Bordetella pertussis BP0870, Exported protein [Q7VZM7]

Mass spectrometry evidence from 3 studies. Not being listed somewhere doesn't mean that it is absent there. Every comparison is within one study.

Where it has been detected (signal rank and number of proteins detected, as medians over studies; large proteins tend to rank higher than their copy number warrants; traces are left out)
• cultured cells | #630 of 1500 (3 studies, 580 to 770)

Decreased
• hfq deletion vs wild type, both in iron-depleted medium [Bordetella pertussis Tohama I cultured in Steiner-Scholte medium]: 2.3× (n=4)
• iron-depleted vs iron-replete medium, hfq mutant [Bordetella pertussis Tohama I cultured in Steiner-Scholte medium]: 2.8× (n=4)